# High-fat diet and amino acid metabolites in mouse gastrocnemius muscle

Free amino acids and related metabolites were measured by targeted LC-MS/MS in gastrocnemius muscle from mice fed a high-fat diet for eight weeks, compared with control mice. Both groups received saline vehicle. Diet-induced obesity is a standard model of insulin resistance.

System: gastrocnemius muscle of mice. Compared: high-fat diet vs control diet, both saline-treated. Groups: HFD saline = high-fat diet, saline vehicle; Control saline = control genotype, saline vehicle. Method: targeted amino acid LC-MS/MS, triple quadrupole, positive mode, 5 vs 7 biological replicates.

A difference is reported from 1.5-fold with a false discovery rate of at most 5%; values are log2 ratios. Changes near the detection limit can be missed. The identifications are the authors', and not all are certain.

Of 34 compounds tested, 2 were higher and 6 lower in “HFD saline” than in “Control saline”.

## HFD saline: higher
name	log2 fold change
2-Aminobutyric acid	+2.6
Threonine	+0.7

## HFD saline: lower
compound	log2 fold change
Sarcosine	-2.0
beta-Alanine	-1.8
Glutamic acid	-1.2
Hydroxyproline	-0.8
Histidine	-0.7
Ornithine	-0.6

The strongest changes are a rise in 2-aminobutyric acid, a by-product of cysteine synthesis through cystathionine, and falls in sarcosine and beta-alanine, the latter being the precursor of carnosine. The control mice carried floxed receptor alleles and may differ from the obese mice in background as well as diet.